**MEF1 Elongation factor G, mitochondrial, Candida albicans**

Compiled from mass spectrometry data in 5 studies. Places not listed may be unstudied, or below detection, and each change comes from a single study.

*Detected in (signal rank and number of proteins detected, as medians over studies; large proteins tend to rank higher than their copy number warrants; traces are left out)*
cultured cells: #510 of 3600 (3 studies, 360 to 630)
bone marrow-derived macrophages (Mus musculus with Candida albicans): #2200 of 9300 (1 study)

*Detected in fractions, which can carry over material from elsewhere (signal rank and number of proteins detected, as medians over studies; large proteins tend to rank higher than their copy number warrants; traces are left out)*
cultured cells, mitochondria: #140 of 2000 (1 study)

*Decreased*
Candida albicans cells; gid5 deletion vs wild type: 1.5x (n=3)